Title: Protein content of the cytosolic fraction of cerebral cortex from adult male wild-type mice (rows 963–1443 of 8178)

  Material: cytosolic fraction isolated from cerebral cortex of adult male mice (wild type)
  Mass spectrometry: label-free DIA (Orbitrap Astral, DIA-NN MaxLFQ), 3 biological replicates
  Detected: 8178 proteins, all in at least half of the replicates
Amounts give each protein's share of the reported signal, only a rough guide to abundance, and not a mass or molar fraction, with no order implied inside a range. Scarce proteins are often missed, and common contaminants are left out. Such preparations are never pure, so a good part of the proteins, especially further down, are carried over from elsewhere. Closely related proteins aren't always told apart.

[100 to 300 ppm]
Gene,Protein
Abi1,Abl interactor 1
Acaca,Acetyl-CoA carboxylase 1
Aco1,Cytoplasmic aconitate hydratase
Actr3b,Actin-related protein 3B
Adss1,Adenylosuccinate synthetase isozyme 1
Agap2,"Arf-GAP with GTPase, ANK repeat and PH domain-containing protein 2"
Agap3,"Arf-GAP with GTPase, ANK repeat and PH domain-containing protein 3"
Aimp1,Aminoacyl tRNA synthase complex-interacting multifunctional protein 1
Akr7a2,Aflatoxin B1 aldehyde reductase member 2
Alad,Delta-aminolevulinic acid dehydratase
Anp32e,Acidic leucine-rich nuclear phosphoprotein 32 family member E
Ap1m1,AP-1 complex subunit mu-1
Ap3m2,AP-3 complex subunit mu-2
Appl1,DCC-interacting protein 13-alpha
Arrb1,Beta-arrestin-1
Asns,Asparagine synthetase [glutamine-hydrolyzing]
Atp5f1d,"ATP synthase F(1) complex subunit delta, mitochondrial"
Atp5mg,"ATP synthase F(0) complex subunit g, mitochondrial"
Baiap2,BAR/IMD domain-containing adapter protein 2
Bcr,Breakpoint cluster region protein
Blvra,Biliverdin reductase A
Bpgm,Bisphosphoglycerate mutase
Bsg,Basigin
Btf3l4,Transcription factor BTF3 homolog 4
C1qb,Complement C1q subcomponent subunit B
Cacybp,Calcyclin-binding protein
Camk1d,Calcium/calmodulin-dependent protein kinase type 1D
Camkk1,Calcium/calmodulin-dependent protein kinase kinase 1
Camkk2,Calcium/calmodulin-dependent protein kinase kinase 2
Cds2,Phosphatidate cytidylyltransferase 2
Chordc1,Cysteine and histidine-rich domain-containing protein 1
Cisd1,CDGSH iron-sulfur domain-containing protein 1
Cldn11,Claudin-11
Cltb,Clathrin light chain B
Copa,Coatomer subunit alpha
Copb1,Coatomer subunit beta
Cops8,COP9 signalosome complex subunit 8
Coro2b,Coronin-2B
Cox6c,Cytochrome c oxidase subunit 6C
Cpe,Carboxypeptidase E
Cpq,Carboxypeptidase Q
Crtc1,CREB-regulated transcription coactivator 1
Csde1,Cold shock domain-containing protein E1
Csnk1a1,Casein kinase I isoform alpha
Csrp1,Cysteine and glycine-rich protein 1
Ctu2,Cytoplasmic tRNA 2-thiolation protein 2
Cutc,Copper homeostasis protein cutC homolog
Cyb5b,Cytochrome b5 type B
Dbnl,Drebrin-like protein
Ddx46,Probable ATP-dependent RNA helicase DDX46
Ddx6,Probable ATP-dependent RNA helicase DDX6
Dhx9,ATP-dependent RNA helicase A
Dnajb6,DnaJ homolog subfamily B member 6
Dnajc6,Auxilin
Dnpep,Aspartyl aminopeptidase
Dpp6,A-type potassium channel modulatory protein DPP6
Ehd3,EH domain-containing protein 3
Eif2s1,Eukaryotic translation initiation factor 2 subunit 1
Eif3e,Eukaryotic translation initiation factor 3 subunit E
Eif3h,Eukaryotic translation initiation factor 3 subunit H
Eif3i,Eukaryotic translation initiation factor 3 subunit I
Eif3k,Eukaryotic translation initiation factor 3 subunit K
Eif3l,Eukaryotic translation initiation factor 3 subunit L
Eif4b,Eukaryotic translation initiation factor 4B
Eif4e,Eukaryotic translation initiation factor 4E
Elac2,Zinc phosphodiesterase ELAC protein 2
Eprs1,Bifunctional glutamate/proline--tRNA ligase
Ezr,Ezrin
Fam174a,Membrane protein FAM174A
Farsa,Phenylalanine--tRNA ligase alpha subunit
Fbxo2,F-box only protein 2
Fdps,Farnesyl pyrophosphate synthase
Fis1,Mitochondrial fission 1 protein
Gabarapl2,Gamma-aminobutyric acid receptor-associated protein-like 2
Ganab,Neutral alpha-glucosidase AB
Gdap1l1,Ganglioside-induced differentiation-associated protein 1-like 1
Gmpr2,GMP reductase 2
Gnai2,Guanine nucleotide-binding protein G(i) subunit alpha-2
Gnaq,Guanine nucleotide-binding protein G(q) subunit alpha
Gnaz,Guanine nucleotide-binding protein G(z) subunit alpha
Gnb2,Guanine nucleotide-binding protein G(I)/G(S)/G(T) subunit beta-2
Gorasp2,Golgi reassembly-stacking protein 2
Grk2,Beta-adrenergic receptor kinase 1
Gsk3a,Glycogen synthase kinase-3 alpha
Gspt1,Eukaryotic peptide chain release factor GTP-binding subunit ERF3A
Gsr,"Glutathione reductase, mitochondrial"
Gsto1,Glutathione S-transferase omega-1
Gtf3c4,General transcription factor 3C polypeptide 4
Hacd3,Very-long-chain (3R)-3-hydroxyacyl-CoA dehydratase 3
Hecw1,E3 ubiquitin-protein ligase HECW1
Hnrnpab,Heterogeneous nuclear ribonucleoprotein A/B
Hnrnpll,Heterogeneous nuclear ribonucleoprotein L-like
Hnrnpr,
Hnrnpul2,Heterogeneous nuclear ribonucleoprotein U-like protein 2
Hspa2,Heat shock-related 70 kDa protein 2
Hspa9,"Stress-70 protein, mitochondrial"
Hyou1,Hypoxia up-regulated protein 1
Igsf8,Immunoglobulin superfamily member 8
Impact,Protein IMPACT
Ipo4,Importin-4
Isyna1,Inositol-3-phosphate synthase 1
Kbtbd11,Kelch repeat and BTB domain-containing protein 11
Lgi1,Leucine-rich glioma-inactivated protein 1
Lrp1,Prolow-density lipoprotein receptor-related protein 1
Ly6h,Lymphocyte antigen 6H
Map4,Microtubule-associated protein 4
Map6d1,MAP6 domain-containing protein 1
Me1,NADP-dependent malic enzyme
Mink1,Misshapen-like kinase 1
Mpi,Mannose-6-phosphate isomerase
Mtch2,Mitochondrial carrier homolog 2
Mtnd4,NADH-ubiquinone oxidoreductase chain 4
Nceh1,Neutral cholesterol ester hydrolase 1
Ndufs2,"NADH dehydrogenase [ubiquinone] iron-sulfur protein 2, mitochondrial"
Ngef,Ephexin-1
Niban2,Protein Niban 2
Nipsnap1,Protein NipSnap homolog 1
Nrxn2,
Nudt2,Bis(5'-nucleosyl)-tetraphosphatase [asymmetrical]
Ogt,UDP-N-acetylglucosamine--peptide N-acetylglucosaminyltransferase 110 kDa subunit
Oplah,5-oxoprolinase
Pcna,Proliferating cell nuclear antigen
Pcyt2,Ethanolamine-phosphate cytidylyltransferase
Pdcd6,Programmed cell death protein 6
Pde4a,"3',5'-cyclic-AMP phosphodiesterase 4A"
Pdia6,Protein disulfide-isomerase A6
Phactr1,Phosphatase and actin regulator 1
Phb2,Prohibitin-2
Pip4k2a,Phosphatidylinositol 5-phosphate 4-kinase type-2 alpha
Pkn1,Serine/threonine-protein kinase N1
Plcxd3,PI-PLC X domain-containing protein 3
Plec,Plectin
Ppa2,"Inorganic pyrophosphatase 2, mitochondrial"
Ppib,Peptidyl-prolyl cis-trans isomerase B
Ppm1f,Protein phosphatase 1F
Prep,Prolyl endopeptidase
Prkar1b,cAMP-dependent protein kinase type I-beta regulatory subunit
Prpsap2,Phosphoribosyl pyrophosphate synthase-associated protein 2
Psmd5,26S proteasome non-ATPase regulatory subunit 5
Psmd9,26S proteasome non-ATPase regulatory subunit 9
Psme1,Proteasome activator complex subunit 1
Ptpn11,Tyrosine-protein phosphatase non-receptor type 11
Qrich1,Transcriptional regulator QRICH1
Rab3b,Ras-related protein Rab-3B
Rap1gap,Rap1 GTPase-activating protein 1
Rap1gap2,Rap1 GTPase-activating protein 2
Rap2a,Ras-related protein Rap-2a
Rasal1,RasGAP-activating-like protein 1
Rgs6,Regulator of G-protein signaling 6
Rhob,Rho-related GTP-binding protein RhoB
Rnpep,Aminopeptidase B
Sacm1l,Phosphatidylinositol-3-phosphatase SAC1
Sdha,"Succinate dehydrogenase [ubiquinone] flavoprotein subunit, mitochondrial"
Sec13,Protein SEC13 homolog
Sec23a,Protein transport protein Sec23A
Sec31a,Protein transport protein Sec31A
Serbp1,SERPINE1 mRNA-binding protein 1
Serpinb6,Serpin B6
Sgtb,Small glutamine-rich tetratricopeptide repeat-containing protein beta
Sh3bgrl2,SH3 domain-binding glutamic acid-rich-like protein 2
Slc25a11,Mitochondrial 2-oxoglutarate/malate carrier protein
Slc4a10,Sodium-driven chloride bicarbonate exchanger
Snrpd3,Small nuclear ribonucleoprotein Sm D3
Snx12,Sorting nexin-12
Sri,Sorcin
Srm,Spermidine synthase
Srsf1,Serine/arginine-rich splicing factor 1
Stam,Signal transducing adapter molecule 1
Stk32c,Serine/threonine-protein kinase 32C
Stk39,STE20/SPS1-related proline-alanine-rich protein kinase
Strn,Striatin
Stxbp5l,Syntaxin-binding protein 5-like
Suclg1,"Succinate--CoA ligase [ADP/GDP-forming] subunit alpha, mitochondrial"
Supt16h,FACT complex subunit SPT16
Tars1,"Threonine--tRNA ligase 1, cytoplasmic"
Tbcb,Tubulin-folding cofactor B
Tecr,Very-long-chain enoyl-CoA reductase
Tln2,Talin-2
Trappc10,Trafficking protein particle complex subunit 10
Trim28,Transcription intermediary factor 1-beta
Trnt1,"CCA tRNA nucleotidyltransferase 1, mitochondrial"
Tufm,"Elongation factor Tu, mitochondrial"
Twf1,Twinfilin-1
Txnrd1,"Thioredoxin reductase 1, cytoplasmic"
Uba3,NEDD8-activating enzyme E1 catalytic subunit
Uba6,Ubiquitin-like modifier-activating enzyme 6
Ube2i,SUMO-conjugating enzyme UBC9
Ube2o,(E3-independent) E2 ubiquitin-conjugating enzyme UBE2O
Ubqln2,Ubiquilin-2
Ubr4,E3 ubiquitin-protein ligase UBR4
Uso1,General vesicular transport factor p115
Usp15,Ubiquitin carboxyl-terminal hydrolase 15
Usp9x,Ubiquitin carboxyl-terminal hydrolase 9X
Uvrag,UV radiation resistance-associated protein
Vars1,Valine--tRNA ligase
Vbp1,Prefoldin subunit 3
Vcam1,Vascular cell adhesion protein 1
Vps26b,Vacuolar protein sorting-associated protein 26B
Vps29,Vacuolar protein sorting-associated protein 29
Wasl,Actin nucleation-promoting factor WASL
Wdr7,WD repeat-containing protein 7
Xpnpep1,Xaa-Pro aminopeptidase 1
Xpo7,Exportin-7
Ykt6,Synaptobrevin homolog YKT6

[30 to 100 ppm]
Gene name,Protein name
Abracl,Costars family protein ABRACL
Acsl6,Long-chain-fatty-acid--CoA ligase 6
Acyp1,Acylphosphatase-1
Acyp2,Acylphosphatase-2
Adam22,Disintegrin and metalloproteinase domain-containing protein 22
Adissp,Adipose-secreted signaling protein
Adsl,Adenylosuccinate lyase
Aimp2,Aminoacyl tRNA synthase complex-interacting multifunctional protein 2
Aldh5a1,"Succinate-semialdehyde dehydrogenase, mitochondrial"
Aldh9a1,4-trimethylaminobutyraldehyde dehydrogenase
Anks1b,Ankyrin repeat and sterile alpha motif domain-containing protein 1B
Anxa3,Annexin A3
Apex1,DNA repair nuclease/redox regulator APEX1
Aplp1,Amyloid beta precursor like protein 1
Arfgap1,ADP-ribosylation factor GTPase-activating protein 1
Arhgap21,Rho GTPase-activating protein 21
Arhgef2,Rho guanine nucleotide exchange factor 2
Arl1,ADP-ribosylation factor-like protein 1
Armc6,Armadillo repeat-containing protein 6
Armt1,Damage-control phosphatase ARMT1
Asap1,"Arf-GAP with SH3 domain, ANK repeat and PH domain-containing protein 1"
Asl,Argininosuccinate lyase
Atcay,Caytaxin
Atp2b3,
Atp2b4,Plasma membrane calcium-transporting ATPase 4
Atp5mc2,"ATP synthase F(0) complex subunit C2, mitochondrial"
Atp5mf,"ATP synthase F(0) complex subunit f, mitochondrial"
Atp6ap2,Renin receptor
Atp8a1,Phospholipid-transporting ATPase IA
Bles03,UPF0696 protein C11orf68 homolog
Brsk2,Serine/threonine-protein kinase BRSK2
Btbd17,BTB/POZ domain-containing protein 17
Bzw1,eIF5-mimic protein 2
C1qa,Complement C1q subcomponent subunit A
C1qbp,"Complement component 1 Q subcomponent-binding protein, mitochondrial"
C1qc,Complement C1q subcomponent subunit C
Cacna2d1,Voltage-dependent calcium channel subunit alpha-2/delta-1
Cad,Multifunctional protein CAD
Cadm1,Cell adhesion molecule 1
Cadps2,Calcium-dependent secretion activator 2
Camk1,Calcium/calmodulin-dependent protein kinase type 1
Camta2,Calmodulin-binding transcription activator 2
Cars1,"Cysteine--tRNA ligase, cytoplasmic"
Ccdc88a,Girdin
Ccsap,"Centriole, cilia and spindle-associated protein"
Cd200,OX-2 membrane glycoprotein
Cdc42bpb,Serine/threonine-protein kinase MRCK beta
Celf2,CUGBP Elav-like family member 2
Chmp3,Charged multivesicular body protein 3
Clint1,Clathrin interactor 1
Comt,Catechol O-methyltransferase
Coro7,Coronin-7
Cpne1,Copine-1
Cpsf6,Cleavage and polyadenylation specificity factor subunit 6
Crocc,Rootletin
Cryl1,Lambda-crystallin homolog
Ctnnb1,Catenin beta-1
Ctnnd2,Catenin delta-2
Cul3,Cullin-3
Cul5,Cullin-5
Cygb,Cytoglobin
Dag1,Dystroglycan 1
Dctn3,Dynactin subunit 3
Dlg1,Disks large homolog 1
Dlg3,Disks large homolog 3
Drg2,Developmentally-regulated GTP-binding protein 2
Dst,Dystonin
Dync1i1,Cytoplasmic dynein 1 intermediate chain 1
Dync1li2,Cytoplasmic dynein 1 light intermediate chain 2
Eef1e1,Eukaryotic translation elongation factor 1 epsilon-1
Eif1ax,"Eukaryotic translation initiation factor 1A, X-chromosomal"
Eif3c,Eukaryotic translation initiation factor 3 subunit C
Eif3d,Eukaryotic translation initiation factor 3 subunit D
Eif3g,Eukaryotic translation initiation factor 3 subunit G
Eif5,Eukaryotic translation initiation factor 5
Eif5b,Eukaryotic translation initiation factor 5B
Elavl3,ELAV-like protein 3
Enah,Protein enabled homolog
Erp29,Endoplasmic reticulum resident protein 29
Ewsr1,RNA-binding protein EWS
Fam169a,Soluble lamin-associated protein of 75 kDa
Fam234a,Protein FAM234A
Fam98b,Protein FAM98B
Fbxo22,F-box only protein 22
Fkbp2,Peptidyl-prolyl cis-trans isomerase FKBP2
Fkbp3,Peptidyl-prolyl cis-trans isomerase FKBP3
Fn3krp,Ketosamine-3-kinase
Gak,Cyclin-G-associated kinase
Gart,Trifunctional purine biosynthetic protein adenosine-3
Gga3,ADP-ribosylation factor-binding protein GGA3
Gigyf2,GRB10-interacting GYF protein 2
Git1,ARF GTPase-activating protein GIT1
Glrx,Glutaredoxin-1
Gng2,Guanine nucleotide-binding protein G(I)/G(S)/G(O) subunit gamma-2
Gnpda2,Glucosamine-6-phosphate deaminase 2
Gpc1,Glypican-1
Gpx4,Phospholipid hydroperoxide glutathione peroxidase GPX4
Gria1,Glutamate receptor 1
Gria2,Glutamate receptor 2
Gripap1,GRIP1-associated protein 1
Gsn,Gelsolin
Gucy1b1,Guanylate cyclase soluble subunit beta-1
Guk1,Guanylate kinase
Habp4,Intracellular hyaluronan-binding protein 4
Hars1,"Histidine--tRNA ligase, cytoplasmic"
Hgs,Hepatocyte growth factor-regulated tyrosine kinase substrate
Hnrnpa1,Heterogeneous nuclear ribonucleoprotein A1
Hook3,Protein Hook homolog 3
Hspa1b,Heat shock 70 kDa protein 1B
Htt,Huntingtin
Huwe1,E3 ubiquitin-protein ligase HUWE1
Icam5,Intercellular adhesion molecule 5
Immt,MICOS complex subunit Mic60
Ipo9,Importin-9
Irgq,Immunity-related GTPase family Q protein
Itpr1,"Inositol 1,4,5-trisphosphate-gated calcium channel ITPR1"
Itsn1,Intersectin-1
Khdrbs3,"KH domain-containing, RNA-binding, signal transduction-associated protein 3"
Khsrp,Far upstream element-binding protein 2
Kif1a,Kinesin-like protein KIF1A
Kif21a,Kinesin-like protein KIF21A
Kif2a,Kinesin-like protein KIF2A
Kif5c,Kinesin heavy chain isoform 5C
Kit,Mast/stem cell growth factor receptor Kit
Klc2,Kinesin light chain 2
Ktn1,Kinectin
Lap3,Cytosol aminopeptidase
Lcp1,Plastin-2
Lgals1,Galectin-1
Lmtk2,Serine/threonine-protein kinase LMTK2
M6pr,Cation-dependent mannose-6-phosphate receptor
Madd,MAP kinase-activating death domain protein
Map3k4,Mitogen-activated protein kinase kinase kinase 4
Map7d1,MAP7 domain-containing protein 1
Mapk8,Mitogen-activated protein kinase 8
Mark3,MAP/microtubule affinity-regulating kinase 3
Mgll,Monoglyceride lipase
Mog,Myelin-oligodendrocyte glycoprotein
Mpp2,MAGUK p55 subfamily member 2
Mtco1,Cytochrome c oxidase subunit 1
Mtmr7,Phosphatidylinositol-3-phosphate phosphatase MTMR7
Mtnd5,NADH-ubiquinone oxidoreductase chain 5
Myh9,Myosin-9
Myl12b,Myosin regulatory light chain 12B
Myo1b,Unconventional myosin-Ib
Naa15,"N-alpha-acetyltransferase 15, NatA auxiliary subunit"
Nampt,Nicotinamide phosphoribosyltransferase
Nckipsd,NCK-interacting protein with SH3 domain
Ncs1,Neuronal calcium sensor 1
Ndrg1,Protein NDRG1
Ndufa4,Cytochrome c oxidase subunit NDUFA4
Ndufa8,NADH dehydrogenase [ubiquinone] 1 alpha subcomplex subunit 8
Ndufa9,"NADH dehydrogenase [ubiquinone] 1 alpha subcomplex subunit 9, mitochondrial"
Ndufs4,"NADH dehydrogenase [ubiquinone] iron-sulfur protein 4, mitochondrial"
Ndufs8,"NADH dehydrogenase [ubiquinone] iron-sulfur protein 8, mitochondrial"
Ndufv1,"NADH dehydrogenase [ubiquinone] flavoprotein 1, mitochondrial"
Necab1,N-terminal EF-hand calcium-binding protein 1
Nefh,Neurofilament heavy polypeptide
Nptx1,Neuronal pentraxin-1
Nudcd3,NudC domain-containing protein 3
Oga,Protein O-GlcNAcase
Oscp1,Protein OSCP1
Paics,Bifunctional phosphoribosylaminoimidazole carboxylase/phosphoribosylaminoimidazole succinocarboxamide synthetase
Pak2,Serine/threonine-protein kinase PAK 2
Palm,Paralemmin-1
Pals2,Protein PALS2
Pcbd1,Pterin-4-alpha-carbinolamine dehydratase
Pde7a,"High affinity 3',5'-cyclic-AMP phosphodiesterase 7A"
Pepd,Xaa-Pro dipeptidase
Pex19,Peroxisomal biogenesis factor 19
Pfas,Phosphoribosylformylglycinamidine synthase
Pgrmc1,Membrane-associated progesterone receptor component 1
Phb1,Prohibitin 1
Phpt1,14 kDa phosphohistidine phosphatase
Pld3,5'-3' exonuclease PLD3
Plpp3,Phospholipid phosphatase 3
Pls3,Plastin-3
Plxna1,Plexin-A1
Polr2c,DNA-directed RNA polymerase II subunit RPB3
Ppfia3,Liprin-alpha-3
Ppm1h,Protein phosphatase 1H
Ppp1ca,Serine/threonine-protein phosphatase PP1-alpha catalytic subunit
Ppp1r1b,Protein phosphatase 1 regulatory subunit 1B
Ppp2r2c,Serine/threonine-protein phosphatase 2A 55 kDa regulatory subunit B gamma isoform
Ppp6c,Serine/threonine-protein phosphatase 6 catalytic subunit
Prdx4,Peroxiredoxin-4
Prepl,Prolyl endopeptidase-like
Prkcd,Protein kinase C delta type
Prpsap1,Phosphoribosyl pyrophosphate synthase-associated protein 1
Prune1,Exopolyphosphatase PRUNE1
Psph,Phosphoserine phosphatase
Ptn,Pleiotrophin
Ptpn23,Tyrosine-protein phosphatase non-receptor type 23
Ptprd,Receptor-type tyrosine-protein phosphatase delta
Pycr3,Pyrroline-5-carboxylate reductase 3
Rab21,Ras-related protein Rab-21
Rab3gap1,Rab3 GTPase-activating protein catalytic subunit
Rab3gap2,Rab3 GTPase-activating protein non-catalytic subunit
Rab4b,Ras-related protein Rab-4B
Rab8b,Ras-related protein Rab-8B
Rabggta,Geranylgeranyl transferase type-2 subunit alpha
Ralgapb,Ral GTPase-activating protein subunit beta
Ranbp3,Ran-binding protein 3
Rap2b,Ras-related protein Rap-2b
Relch,RAB11-binding protein RELCH
Rgs7,Regulator of G-protein signaling 7
Rheb,GTP-binding protein Rheb
Rit2,GTP-binding protein Rit2
Rnh1,Ribonuclease inhibitor
Rpl37a,Large ribosomal subunit protein eL43
Rps21,Small ribosomal subunit protein eS21
Rptor,Regulatory-associated protein of mTOR
Rragb,Ras-related GTP-binding protein B
RTRAF,"RNA transcription, translation and transport factor protein"
Ryr2,Ryanodine receptor 2
Scrn3,Secernin-3
Sec22b,Vesicle-trafficking protein SEC22b
Selenom,Selenoprotein M
Setd7,Histone-lysine N-methyltransferase SETD7
Sf3b6,Splicing factor 3B subunit 6
Sfxn3,Sideroflexin-3
Sgip1,SH3-containing GRB2-like protein 3-interacting protein 1
Sgta,Small glutamine-rich tetratricopeptide repeat-containing protein alpha
Shroom2,Protein Shroom2
Slc24a2,Sodium/potassium/calcium exchanger 2
Slc32a1,Vesicular inhibitory amino acid transporter
Slc8a1,Sodium/calcium exchanger 1
Smap1,Stromal membrane-associated protein 1
Smyd5,Protein-lysine N-trimethyltransferase SMYD5
Snrpb2,U2 small nuclear ribonucleoprotein B''
Snrpe,Small nuclear ribonucleoprotein E
Sorcs2,VPS10 domain-containing receptor SorCS2
Sord,Sorbitol dehydrogenase
Spag9,C-Jun-amino-terminal kinase-interacting protein 4
Specc1,Cytospin-B
Srpk2,SRSF protein kinase 2
Srsf5,Serine/arginine-rich splicing factor 5
Stx12,Syntaxin-12
Synpo,Synaptopodin
Tars3,"Threonine--tRNA ligase 2, cytoplasmic"
Tbc1d15,TBC1 domain family member 15
Tbc1d24,TBC1 domain family member 24
Tceal5,Transcription elongation factor A protein-like 5
Thrap3,Thyroid hormone receptor-associated protein 3
Thumpd1,THUMP domain-containing protein 1
Tiam2,Rho guanine nucleotide exchange factor TIAM2
Tiprl,TIP41-like protein
Tmed10,Transmembrane emp24 domain-containing protein 10
Tmod1,Tropomodulin-1
Tnpo3,Transportin-3
Tom1,Target of Myb1 membrane trafficking protein
Tomm70,Mitochondrial import receptor subunit TOM70
Tpm4,Tropomyosin alpha-4 chain
Trappc6b,Trafficking protein particle complex subunit 6B
Trim3,Tripartite motif-containing protein 3
Tsnax,Translin-associated protein X
Ttyh1,Protein tweety homolog 1
Txndc17,Thioredoxin domain-containing protein 17
Ubap2l,Ubiquitin-associated protein 2-like
Ube3a,Ubiquitin-protein ligase E3A
Ubqln1,Ubiquilin-1
Ubqln4,Ubiquilin-4
Ubr5,E3 ubiquitin-protein ligase UBR5
Ubxn1,UBX domain-containing protein 1
Ubxn2b,UBX domain-containing protein 2B
Uros,Uroporphyrinogen-III synthase
Usp7,Ubiquitin carboxyl-terminal hydrolase 7
Vat1,Synaptic vesicle membrane protein VAT-1 homolog
Vat1l,Synaptic vesicle membrane protein VAT-1 homolog-like
Vps11,Vacuolar protein sorting-associated protein 11 homolog
Vps18,Vacuolar protein sorting-associated protein 18 homolog
Vps51,Vacuolar protein sorting-associated protein 51 homolog
Vta1,Vacuolar protein sorting-associated protein VTA1 homolog
Wdr26,WD repeat-containing protein 26
Wdr37,WD repeat-containing protein 37
Wnk2,Serine/threonine-protein kinase WNK2
Xrn2,5'-3' exoribonuclease 2